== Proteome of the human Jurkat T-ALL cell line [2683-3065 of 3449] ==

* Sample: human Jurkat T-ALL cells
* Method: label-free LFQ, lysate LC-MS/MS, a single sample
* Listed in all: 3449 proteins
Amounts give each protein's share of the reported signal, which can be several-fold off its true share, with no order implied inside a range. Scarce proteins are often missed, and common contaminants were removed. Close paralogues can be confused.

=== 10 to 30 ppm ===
Alpha-aminoadipic semialdehyde synthase, mitochondrial (AASS) [Q9UDR5]; ATP-binding cassette sub-family B member 10, mitochondrial (ABCB10) [Q9NRK6]; BRISC complex subunit Abraxas 2 (ABRAXAS2) [Q15018]; Isobutyryl-CoA dehydrogenase, mitochondrial (ACAD8) [Q9UKU7]; Arf-GAP with coiled-coil, ANK repeat and PH domain-containing protein 2 (ACAP2) [Q15057]; Malonate--CoA ligase ACSF3, mitochondrial (ACSF3) [Q4G176]; ADP-dependent glucokinase (ADPGK) [Q9BRR6]; RAC-beta serine/threonine-protein kinase (AKT2/AKT3) [P31751]; Aldehyde dehydrogenase X, mitochondrial (ALDH1B1) [P30837]; RNA demethylase ALKBH5 (ALKBH5) [Q6P6C2]; Anoctamin-6 (ANO6) [Q4KMQ2]; AP-1 complex subunit sigma-1A (AP1S1) [P61966]; AP-3 complex subunit mu-1 (AP3M1/AP3M2) [Q9Y2T2]; Methylthioribulose-1-phosphate dehydratase (APIP) [Q96GX9]; MICOS complex subunit MIC26 (APOO) [Q9BUR5]; Rho GTPase-activating protein 30 (ARHGAP30/ARHGAP32/ARHGAP31) [Q7Z6I6]; ATPase family AAA domain-containing protein 2 (ATAD2) [Q6PL18]; V-type proton ATPase subunit d 1 (ATP6V0D1) [P61421]; Aurora kinase B (AURKB) [Q96GD4]; 2-oxoisovalerate dehydrogenase subunit beta, mitochondrial (BCKDHB) [P21953]; BolA-like protein 1 (BOLA1) [Q9Y3E2]; Golgi-resident adenosine 3',5'-bisphosphate 3'-phosphatase (BPNT2) [Q9NX62]; Bromodomain-containing protein 2 (BRD2) [P25440]; BRI3-binding protein (BRI3BP/ARHGEF17) [Q8WY22]; TATA-binding protein-associated factor 172 (BTAF1) [O14981]; BUD13 homolog (BUD13) [Q9BRD0]; UPF0489 protein C5orf22 (C5orf22) [Q49AR2]; Caspase-7 (CASP7) [P55210].
Calpastatin (CAST) [P20810]; Coiled-coil domain-containing protein 43 (CCDC43) [Q96MW1]; Cyclin-H (CCNH) [P51946]; Cell division cycle protein 27 homolog (CDC27) [P30260]; Centromere protein F (CENPF) [P49454]; Centrosomal protein 43 (CEP43) [O95684]; Ceramide synthase 2 (CERS2) [Q96G23]; MICOS complex subunit MIC25 (CHCHD6) [Q9BRQ6]; Chitinase domain-containing protein 1 (CHID1) [Q9BWS9]; Charged multivesicular body protein 6 (CHMP6) [Q96FZ7]; Calcineurin B homologous protein 1 (CHP1) [Q99653]; Inhibitor of nuclear factor kappa-B kinase subunit alpha (CHUK) [O15111]; Protein CIP2A (CIP2A) [Q8TCG1]; Creatine kinase U-type, mitochondrial (CKMT1A/CKMT2) [P12532]; Conserved oligomeric Golgi complex subunit 6 (COG6) [Q9Y2V7]; Coronin-1B (CORO1B) [Q9BR76]; Heme A synthase COX15 (COX15) [Q7KZN9]; Adapter molecule crk (CRK) [P46108]; RNA polymerase II subunit A C-terminal domain phosphatase (CTDP1) [Q9Y5B0]; Catenin alpha-1 (CTNNA1/CTNNA2/CTNNA3) [P35221]; Lysosomal protective protein (CTSA) [P10619]; Uncharacterized protein CXorf38 (CXorf38) [Q8TB03]; DCN1-like protein 1 (DCUN1D1) [Q96GG9]; Dehydrogenase/reductase SDR family member 4 (DHRS4/DHRS4L1) [Q9BTZ2]; ATP-dependent RNA helicase DHX29 (DHX29) [Q7Z478]; Disks large-associated protein 5 (DLGAP5) [Q15398]; DnaJ homolog subfamily B member 6 (DNAJB6/DNAJB3/DNAJB8/…) [O75190]; DnaJ homolog subfamily C member 17 (DNAJC17) [Q9NVM6].
Dedicator of cytokinesis protein 7 (DOCK7) [Q96N67]; Docking protein 2 (DOK2) [O60496]; Developmentally-regulated GTP-binding protein 2 (DRG2) [P55039]; E3 ubiquitin-protein ligase DTX3L (DTX3L) [Q8TDB6]; Nondiscriminating glutamyl-tRNA synthetase EARS2, mitochondrial (EARS2) [Q5JPH6]; Proteasome adapter and scaffold protein ECM29 (ECPAS) [Q5VYK3]; Histone-lysine N-methyltransferase EHMT1 (EHMT1) [Q9H9B1]; Very long chain fatty acid elongase 4 (ELOVL4) [Q9GZR5]; Exocyst complex component 1 (EXOC1) [Q9NV70]; Fatty acid 2-hydroxylase (FA2H) [Q7L5A8]; Oxaloacetate tautomerase FAHD1, mitochondrial (FAHD1) [Q6P587]; Fanconi anemia group D2 protein (FANCD2) [Q9BXW9]; rRNA-processing protein FCF1 homolog (FCF1) [Q9Y324]; Acidic fibroblast growth factor intracellular-binding protein (FIBP) [O43427]; Friend leukemia integration 1 transcription factor (FLI1) [Q01543]; Ketosamine-3-kinase (FN3KRP) [Q9HA64]; GA-binding protein subunit beta-1 (GABPB1) [Q06547]; Cyclin-G-associated kinase (GAK) [O14976]; GTPase IMAP family member 4 (GIMAP4) [Q9NUV9]; ARF GTPase-activating protein GIT2 (GIT2) [Q14161]; Golgi-associated plant pathogenesis-related protein 1 (GLIPR2) [Q9H4G4]; Glycolipid transfer protein (GLTP) [Q9NZD2]; Vesicle transport protein GOT1B (GOLT1B) [Q9Y3E0]; G patch domain-containing protein 8 (GPATCH8/ZNF804A/ZNF804B) [Q9UKJ3]; Glycerol-3-phosphate dehydrogenase 1-like protein (GPD1L) [Q8N335]; Eukaryotic peptide chain release factor GTP-binding subunit ERF3B (GSPT2) [Q8IYD1]; Glutathione S-transferase Mu 2 (GSTM2/GSTM4) [P28161]; General transcription factor 3C polypeptide 2 (GTF3C2) [Q8WUA4].
General transcription factor 3C polypeptide 6 (GTF3C6) [Q969F1]; HAUS augmin-like complex subunit 6 (HAUS6) [Q7Z4H7]; HAUS augmin-like complex subunit 7 (HAUS7) [Q99871]; Holocytochrome c-type synthase (HCCS) [P53701]; HEAT repeat-containing protein 3 (HEATR3) [Q7Z4Q2]; E3 ISG15--protein ligase HERC5 (HERC5) [Q9UII4]; Protein Hook homolog 3 (HOOK3) [Q86VS8]; Heparan sulfate 2-O-sulfotransferase 1 (HS2ST1) [Q7LGA3]; Inactive hydroxysteroid dehydrogenase-like protein 1 (HSDL1) [Q3SXM5]; Intercellular adhesion molecule 3 (ICAM3) [P32942]; Inverted formin-2 (INF2) [Q27J81]; Integrator complex subunit 13 (INTS13) [Q9NVM9]; Integrator complex subunit 14 (INTS14) [Q96SY0]; Iron-responsive element-binding protein 2 (IREB2) [P48200]; Iron-sulfur cluster assembly enzyme ISCU (ISCU) [Q9H1K1]; Histone acetyltransferase KAT8 (KAT8) [Q9H7Z6]; Alpha-ketoglutarate dehydrogenase component 4 (KGD4) [P82909]; KIF-binding protein (KIFBP) [Q96EK5]; DNA/RNA-binding protein KIN17 (KIN) [O60870]; La-related protein 7 (LARP7) [Q4G0J3]; Lipid droplet-associated hydrolase (LDAH) [Q9H6V9]; LEM domain-containing protein 2 (LEMD2) [Q8NC56]; Galectin-related protein (LGALSL) [Q3ZCW2]; LIM and senescent cell antigen-like-containing domain protein 1 (LIMS1/LIMS3) [P48059]; Lysophosphatidylcholine acyltransferase 1 (LPCAT1) [Q8NF37]; Lipoma-preferred partner (LPP) [Q93052]; Alpha-2-macroglobulin receptor-associated protein (LRPAP1) [P30533]; Leucine-rich repeat-containing protein 40 (LRRC40) [Q9H9A6].
Mitotic spindle assembly checkpoint protein MAD1 (MAD1L1) [Q9Y6D9]; m-AAA protease-interacting protein 1, mitochondrial (MAIP1) [Q8WWC4]; Dual specificity mitogen-activated protein kinase kinase 4 (MAP2K4) [P45985]; Protein max (MAX) [P61244]; Malonyl-CoA-acyl carrier protein transacylase, mitochondrial (MCAT) [Q8IVS2]; Calcium uniporter protein, mitochondrial (MCU) [Q8NE86]; Methyl-CpG-binding protein 2 (MECP2) [P51608]; Mediator of RNA polymerase II transcription subunit 15 (MED15) [Q96RN5]; Mediator of RNA polymerase II transcription subunit 29 (MED29) [Q9NX70]; tRNA (guanine-N(7)-)-methyltransferase (METTL1) [Q9UBP6]; eEF1A lysine and N-terminal methyltransferase (METTL13) [Q8N6R0]; RNA N(6)-adenosine-methyltransferase METTL16 (METTL16) [Q86W50]; N(6)-adenosine-methyltransferase catalytic subunit METTL3 (METTL3) [Q86U44]; Mitochondrial fission factor (MFF) [Q9GZY8]; DNA mismatch repair protein Mlh1 (MLH1) [P40692]; Multiple myeloma tumor-associated protein 2 (MMTAG2) [Q9BU76]; Large ribosomal subunit protein bL17m (MRPL17) [Q9NRX2]; Large ribosomal subunit protein uL18m (MRPL18) [Q9H0U6]; Large ribosomal subunit protein uL2m (MRPL2) [Q5T653]; Large ribosomal subunit protein uL23m (MRPL23) [Q16540]; Large ribosomal subunit protein mL38 (MRPL38) [Q96DV4]; Large ribosomal subunit protein uL29m (MRPL47) [Q9HD33]; Large ribosomal subunit protein mL48 (MRPL48) [Q96GC5]; Large ribosomal subunit protein bL9m (MRPL9) [Q9BYD2]; Small ribosomal subunit protein uS15m (MRPS15) [P82914]; Small ribosomal subunit protein bS16m (MRPS16) [Q9Y3D3]; Small ribosomal subunit protein uS5m (MRPS5) [P82675]; Poly(A) RNA polymerase, mitochondrial (MTPAP) [Q9NVV4].
Nicotinate phosphoribosyltransferase (NAPRT) [Q6XQN6]; NBAS subunit of NRZ tethering complex (NBAS) [A2RRP1]; Nuclear receptor corepressor 1 (NCOR1) [O75376]; Nicastrin (NCSTN) [Q92542]; Nucleoporin NDC1 (NDC1) [Q9BTX1]; NADH dehydrogenase [ubiquinone] 1 alpha subcomplex assembly factor 3 (NDUFAF3) [Q9BU61]; Nuclear factor NF-kappa-B p100 subunit (NFKB2) [Q00653]; Protein Niban 2 (NIBAN2) [Q96TA1]; Nischarin (NISCH) [Q9Y2I1]; NF-kappa-B-activating protein (NKAP/NKAPL) [Q8N5F7]; 60S ribosomal export protein NMD3 (NMD3) [Q96D46]; RNA-binding protein NOB1 (NOB1) [Q9ULX3]; Nucleolar complex protein 3 homolog (NOC3L) [Q8WTT2]; Nuclear receptor 2C2-associated protein (NR2C2AP) [Q86WQ0]; Nuclear receptor-binding protein (NRBP1) [Q9UHY1]; Ribosome biogenesis protein NSA2 homolog (NSA2) [O95478]; Nucleolar and spindle-associated protein 1 (NUSAP1) [Q9BXS6]; ADP-ribose glycohydrolase OARD1 (OARD1) [Q9Y530]; Origin recognition complex subunit 3 (ORC3) [Q9UBD5]; Origin recognition complex subunit 4 (ORC4) [O43929]; ORM1-like protein 3 (ORMDL3/ORMDL1) [Q8N138]; Polyadenylate-binding protein-interacting protein 1 (PAIP1) [Q9H074]; p21-activated protein kinase-interacting protein 1 (PAK1IP1) [Q9NWT1]; 4'-phosphopantetheine phosphatase (PANK4) [Q9NVE7]; Protein PAT1 homolog 1 (PATL1) [Q86TB9]; PDZ and LIM domain protein 2 (PDLIM2) [Q96JY6]; PDZ and LIM domain protein 5 (PDLIM5) [Q96HC4]; [Pyruvate dehydrogenase [acetyl-transferring]]-phosphatase 1, mitochondrial (PDP1) [Q9P0J1].
Platelet endothelial cell adhesion molecule (PECAM1) [P16284]; Peflin (PEF1) [Q9UBV8]; Protein pelota homolog (PELO) [Q9BRX2]; PHD finger protein 14 (PHF14) [O94880]; GPI-anchor transamidase (PIGK) [Q92643]; Serine/threonine-protein kinase PLK1 (PLK1) [P53350]; Bifunctional polynucleotide phosphatase/kinase (PNKP) [Q96T60]; DNA-directed RNA polymerase I subunit RPA43 (POLR1F) [Q3B726]; Inositol hexakisphosphate and diphosphoinositol-pentakisphosphate kinase 2 (PPIP5K2/PPIP5K1) [O43314]; Serine/threonine-protein phosphatase 1 regulatory subunit 10 (PPP1R10) [Q96QC0]; E3 ubiquitin-protein ligase PPP1R11 (PPP1R11) [O60927]; Phostensin (PPP1R18) [Q6NYC8]; Serine/threonine-protein phosphatase 2A 56 kDa regulatory subunit gamma isoform (PPP2R5C) [Q13362]; 5'-AMP-activated protein kinase subunit beta-1 (PRKAB1) [Q9Y478]; Proteasome subunit beta type-10 (PSMB10) [P40306]; Pumilio homolog 2 (PUM2) [Q8TB72]; Rab3 GTPase-activating protein catalytic subunit (RAB3GAP1) [Q15042]; Geranylgeranyl transferase type-2 subunit beta (RABGGTB) [P53611]; Rab-like protein 6 (RABL6) [Q3YEC7]; Rac GTPase-activating protein 1 (RACGAP1) [Q9H0H5]; RAS protein activator like-3 (RASAL3/DAB2IP/RASAL2) [Q86YV0]; E3 ubiquitin-protein ligase RBBP6 (RBBP6) [Q7Z6E9]; Probable RNA-binding protein 19 (RBM19) [Q9Y4C8]; RNA-binding motif protein, X-linked 2 (RBMX2) [Q9Y388]; RNA 3'-terminal phosphate cyclase-like protein (RCL1) [Q9Y2P8]; Riboflavin kinase (RFK) [Q969G6]; Serine/threonine-protein kinase RIO1 (RIOK1) [Q9BRS2]; Ribosomal oxygenase 2 (RIOX2) [Q8IUF8].
E3 ubiquitin-protein transferase RMND5A (RMND5A) [Q9H871]; Ribonuclease T2 (RNASET2) [O00584]; Ribulose-phosphate 3-epimerase (RPE/RPEL1) [Q96AT9]; Ribosomal protein eS27-like (RPS27L) [Q71UM5]; Ras-related GTP-binding protein C (RRAGC/RRAGD) [Q9HB90]; Ribosomal RNA-processing protein 8 (RRP8) [O43159]; Lysine-specific demethylase RSBN1L (RSBN1L) [Q6PCB5]; Signal peptidase complex catalytic subunit SEC11C (SEC11C) [Q9BY50]; Protein transport protein Sec24A (SEC24A) [O95486]; Protein sel-1 homolog 1 (SEL1L) [Q9UBV2]; Semaphorin-4D (SEMA4D) [Q92854]; Septin-8 (SEPTIN8) [Q92599]; Endophilin-A2 (SH3GL1/SH3GL2) [Q99961]; Homeobox protein SIX6 (SIX6) [O95475]; Mitochondrial glutamate carrier 1 (SLC25A22/SLC25A18) [Q9H936]; Solute carrier family 35 member E1 (SLC35E1) [Q96K37]; Mothers against decapentaplegic homolog 3 (SMAD3) [P84022]; SWI/SNF-related matrix-associated actin-dependent regulator of chromatin subfamily D member 1 (SMARCD1) [Q96GM5]; Structural maintenance of chromosomes protein 5 (SMC5) [Q8IY18]; Sphingomyelin phosphodiesterase 4 (SMPD4) [Q9NXE4]; Sorting nexin-17 (SNX17) [Q15036]; Vinexin (SORBS3) [O60504]; Sperm-associated antigen 7 (SPAG7) [O75391]; Kinetochore protein Spc25 (SPC25) [Q9HBM1]; Spindlin-1 (SPIN1/SPIN3) [Q9Y657]; Serine palmitoyltransferase 2 (SPTLC2) [O15270]; Steroid receptor RNA activator 1 (SRA1) [Q9HD15]; Signal recognition particle receptor subunit alpha (SRPRA) [P08240].
Serine racemase (SRR) [Q9GZT4]; Syntaxin-12 (STX12) [Q86Y82]; Tyrosine-protein kinase SYK (SYK) [P43405]; Carabin (TBC1D10C) [Q8IV04]; TBC1 domain family member 13 (TBC1D13) [Q9NVG8]; THAP domain-containing protein 11 (THAP11) [Q96EK4]; Protein timeless homolog (TIMELESS) [Q9UNS1]; Putative divalent cation/proton antiporter TMEM165 (TMEM165) [Q9HC07]; Transmembrane protein 209 (TMEM209) [Q96SK2]; Thiopurine S-methyltransferase (TPMT) [P51580]; EKC/KEOPS complex subunit TPRKB (TPRKB) [Q9Y3C4]; Trafficking protein particle complex subunit 4 (TRAPPC4) [Q9Y296]; TP53-regulated inhibitor of apoptosis 1 (TRIAP1) [O43715]; Transcription intermediary factor 1-alpha (TRIM24) [O15164]; E3 ubiquitin-protein ligase TRIM65 (TRIM65) [Q6PJ69]; Thioredoxin-like protein 4A (TXNL4A) [P83876]; Ubiquitin-like protein 4A (UBL4A) [P11441]; Uracil-DNA glycosylase (UNG) [P13051]; Nucleolar pre-ribosomal-associated protein 1 (URB1) [O60287]; Ubiquitin carboxyl-terminal hydrolase 13 (USP13) [Q92995]; U3 small nucleolar RNA-associated protein 6 homolog (UTP6) [Q9NYH9]; Vacuolar protein sorting-associated protein 18 homolog (VPS18) [Q9P253]; Vacuolar protein sorting-associated protein 37B (VPS37B) [Q9H9H4]; Vesicle transport through interaction with t-SNAREs homolog 1A (VTI1A) [Q96AJ9]; WW domain-containing adapter protein with coiled-coil (WAC) [Q9BTA9]; WASH complex subunit 2A (WASHC2A/WASHC2C) [Q641Q2]; WD repeat-containing protein 26 (WDR26) [Q9H7D7]; WD repeat-containing protein 46 (WDR46) [O15213].
WD repeat-containing protein 76 (WDR76) [Q9H967]; Splicing factor YJU2 (YJU2) [Q9BW85]; ATP-dependent zinc metalloprotease YME1L1 (YME1L1) [Q96TA2]; YTH domain-containing family protein 1 (YTHDF1) [Q9BYJ9]; Zinc finger C3HC-type protein 1 (ZC3HC1) [Q86WB0]; Zinc finger CCHC domain-containing protein 3 (ZCCHC3) [Q9NUD5]; E3 ubiquitin-protein ligase ZFP91 (ZFP91) [Q96JP5]; Zinc finger CCCH-type with G patch domain-containing protein (ZGPAT) [Q8N5A5]; E3 ubiquitin-protein ligase ZNF598 (ZNF598) [Q86UK7].

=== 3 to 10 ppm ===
Protein AATF (AATF) [Q9NY61]; Allograft inflammatory factor 1-like (AIF1L) [Q9BQI0]; Chitobiosyldiphosphodolichol beta-mannosyltransferase (ALG1) [Q9BT22]; MICOS complex subunit MIC27 (APOOL) [Q6UXV4]; ADP-ribosylation factor-like protein 2 (ARL2) [P36404]; Probable bifunctional dTTP/UTP pyrophosphatase/methyltransferase protein (ASMTL) [O95671]; V-type proton ATPase 116 kDa subunit a 1 (ATP6V0A1) [Q93050]; Biogenesis of lysosome-related organelles complex 1 subunit 1 (BLOC1S1) [P78537]; Vesicle transport protein SEC20 (BNIP1) [Q12981]; Bromodomain-containing protein 1 (BRD1) [O95696]; UPF0598 protein C8orf82 (C8orf82) [Q6P1X6]; Caspase-6 (CASP6) [P55212].
Mitochondrial potassium channel (CCDC51) [Q96ER9]; G1/S-specific cyclin-D3 (CCND3/CCND2/CCND1) [P30281]; T-cell surface glycoprotein CD1b (CD1B/CD1E) [P29016]; Cell division control protein 45 homolog (CDC45) [O75419]; Cell division cycle-associated protein 7 (CDCA7) [Q9BWT1]; Cyclin-dependent kinase 12 (CDK12) [Q9NYV4]; CCR4-NOT transcription complex subunit 10 (CNOT10) [Q9H9A5]; Coilin (COIL) [P38432]; Cleavage and polyadenylation specificity factor subunit 4 (CPSF4/CPSF4L) [O95639]; Deoxyguanosine kinase, mitochondrial (DGUOK) [Q16854]; DNA methyltransferase 1-associated protein 1 (DMAP1) [Q9NPF5]; Dipeptidyl peptidase 9 (DPP9) [Q86TI2].
Histone-lysine N-methyltransferase EHMT2 (EHMT2) [Q96KQ7]; Eukaryotic translation initiation factor 4E type 2 (EIF4E2) [O60573]; Eukaryotic translation initiation factor 4E-binding protein 2 (EIF4EBP2) [Q13542]; Bis(5'-adenosyl)-triphosphatase ENPP4 (ENPP4) [Q9Y6X5]; DNA excision repair protein ERCC-5 (ERCC5) [P28715]; Ergosterol biosynthetic protein 28 homolog (ERG28) [Q9UKR5]; Glutamate-rich protein 5 (ERICH5) [Q6P6B1]; Erlin-2 (ERLIN2) [O94905]; Exocyst complex component 8 (EXOC8) [Q8IYI6]; FH1/FH2 domain-containing protein 1 (FHOD1) [Q9Y613]; 2-amino-3-ketobutyrate coenzyme A ligase, mitochondrial (GCAT) [O75600]; Mannose-1-phosphate guanylyltransferase regulatory subunit alpha (GMPPA) [Q96IJ6].
HCLS1-associated protein X-1 (HAX1) [O00165]; (3R)-3-hydroxyacyl-CoA dehydrogenase (HSD17B8) [Q92506]; Huntingtin (HTT) [P42858]; Intraflagellar transport protein 25 homolog (IFT25) [Q9Y547]; Integrator complex subunit 11 (INTS11) [Q5TA45]; Kelch repeat and BTB domain-containing protein 11 (KBTBD11) [O94819]; E3 ubiquitin-protein ligase KCMF1 (KCMF1) [Q9P0J7]; Uncharacterized protein KIAA1143 (KIAA1143) [Q96AT1]; Kinesin-like protein KIF23 (KIF23) [Q02241]; Outer kinetochore KNL1 complex subunit KNL1 (KNL1) [Q8NG31]; Lysine-rich nucleolar protein 1 (KNOP1) [Q1ED39]; Kinetochore-associated protein 1 (KNTC1) [P50748].
GTPase KRas (KRAS) [P01116]; La-related protein 4B (LARP4B) [Q92615]; LIM domain-containing protein 1 (LIMD1) [Q9UGP4]; Lysosomal alpha-mannosidase (MAN2B1) [O00754]; Chromatin modification-related protein MEAF6 (MEAF6) [Q9HAF1]; 7SK snRNA methylphosphate capping enzyme (MEPCE) [Q7L2J0]; MOB kinase activator 2 (MOB2) [Q70IA6]; DNA-3-methyladenine glycosylase (MPG) [P29372]; rRNA methyltransferase 3, mitochondrial (MRM3) [Q9HC36]; Large ribosomal subunit protein bL32m (MRPL32) [Q9BYC8]; Small ribosomal subunit protein uS3m (MRPS24) [Q96EL2]; Small ribosomal subunit protein mS26 (MRPS26) [Q9BYN8].
Small ribosomal subunit protein bS6m (MRPS6) [P82932]; Multivesicular body subunit 12A (MVB12A) [Q96EY5]; Unconventional myosin-VI (MYO6) [Q9UM54]; Nibrin (NBN) [O60934]; Condensin-2 complex subunit G2 (NCAPG2) [Q86XI2]; Condensin-2 complex subunit H2 (NCAPH2) [Q6IBW4]; NADH dehydrogenase [ubiquinone] 1 beta subcomplex subunit 7 (NDUFB7) [P17568]; NF-kappa-B inhibitor beta (NFKBIB) [Q15653]; NHL repeat-containing protein 2 (NHLRC2) [Q8NBF2]; PRKC apoptosis WT1 regulator protein (PAWR) [Q96IZ0]; mRNA (2'-O-methyladenosine-N(6)-)-methyltransferase (PCIF1) [Q9H4Z3]; Protein disulfide-isomerase A5 (PDIA5) [Q14554].
Astrocytic phosphoprotein PEA-15 (PEA15) [Q15121]; Phosphatidylinositol 4,5-bisphosphate 3-kinase catalytic subunit delta isoform (PIK3CD) [O00329]; 1-phosphatidylinositol 3-phosphate 5-kinase (PIKFYVE) [Q9Y2I7]; Putative phospholipase B-like 2 (PLBD2) [Q8NHP8]; DNA polymerase epsilon subunit 4 (POLE4) [Q9NR33]; DNA polymerase subunit gamma-1 (POLG) [P54098]; DNA-directed RNA polymerase, mitochondrial (POLRMT) [O00411]; Proline-rich protein PRCC (PRCC) [Q92733]; RNA-binding protein 12B (RBM12B) [Q8IXT5]; RNA-binding protein 7 (RBM7) [Q9Y580]; Raftlin (RFTN1) [Q14699]; RNA ligase 1 (RLIG1) [Q8N999].
E3 ubiquitin-protein ligase RNF138 (RNF138) [Q8WVD3]; mRNA-capping enzyme (RNGTT) [O60942]; Rho-associated protein kinase 2 (ROCK2) [O75116]; Protein XRP2 (RP2) [O75695]; Ras-related protein R-Ras2 (RRAS2) [P62070]; Histone deacetylase complex subunit SAP130 (SAP130) [Q9H0E3]; Protein SCAF11 (SCAF11) [Q99590]; Protein SDA1 homolog (SDAD1) [Q9NVU7]; Splicing factor, suppressor of white-apricot homolog (SFSWAP) [Q12872]; Shootin-1 (SHTN1) [A0MZ66]; Spindle and kinetochore-associated protein 3 (SKA3) [Q8IX90]; SLC35A4 upstream open reading frame protein (SLC35A4) [L0R6Q1].
Choline transporter-like protein 1 (SLC44A1) [Q8WWI5]; Syntaxin-4 (STX4) [Q12846]; Small VCP/p97-interacting protein (SVIP) [Q8NHG7]; Phosphatidate cytidylyltransferase, mitochondrial (TAMM41) [Q96BW9]; Transcription elongation factor A protein-like 3 (TCEAL3/TCEAL5/TCEAL6) [Q969E4]; Threonine synthase-like 1 (THNSL1) [Q8IYQ7]; Serine/threonine-protein kinase tousled-like 1 (TLK1) [Q9UKI8]; Transmembrane protein 214 (TMEM214) [Q6NUQ4]; 182 kDa tankyrase-1-binding protein (TNKS1BP1) [Q9C0C2]; Tumor protein p53-inducible protein 11 (TP53I11) [O14683]; Trafficking protein particle complex subunit 1 (TRAPPC1) [Q9Y5R8]; U5 small nuclear ribonucleoprotein TSSC4 (TSSC4) [Q9Y5U2].
Tetratricopeptide repeat protein 5 (TTC5) [Q8N0Z6]; Regulator of nonsense transcripts 3B (UPF3B) [Q9BZI7]; Unhealthy ribosome biogenesis protein 2 homolog (URB2) [Q14146]; Ubiquitin carboxyl-terminal hydrolase 22 (USP22/USP27X/USP51) [Q9UPT9]; Protein virilizer homolog (VIRMA) [Q69YN4]; Vitamin K epoxide reductase complex subunit 1-like protein 1 (VKORC1L1) [Q8N0U8]; WASH complex subunit 5 (WASHC5) [Q12768]; WW domain-binding protein 4 (WBP4) [O75554]; WD repeat-containing protein 11 (WDR11) [Q9BZH6]; WD repeat-containing protein 44 (WDR44) [Q5JSH3]; Tyrosine--tRNA ligase, mitochondrial (YARS2) [Q9Y2Z4]; Threonylcarbamoyl-AMP synthase (YRDC) [Q86U90].
Zinc finger CCCH domain-containing protein 8 (ZC3H8) [Q8N5P1]; Zinc finger CCHC domain-containing protein 8 (ZCCHC8) [Q6NZY4].